# Mmd2 – Monocyte to macrophage differentiation factor 2, Mus musculus

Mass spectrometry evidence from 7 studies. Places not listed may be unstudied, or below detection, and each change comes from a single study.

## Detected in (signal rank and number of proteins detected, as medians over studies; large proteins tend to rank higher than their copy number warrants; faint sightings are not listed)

• hippocampal neurons [no. 2900 of 7300 (2 studies, 2300 to 3500)]
• testis [no. 4700 of 8400 (1 study)]
• primary neurons [no. 5000 of 9200 (1 study)]
• dorsal root ganglion [no. 5100 of 8800 (2 studies, 5000 to 5200)]
• retina [no. 5100 of 7300 (1 study)]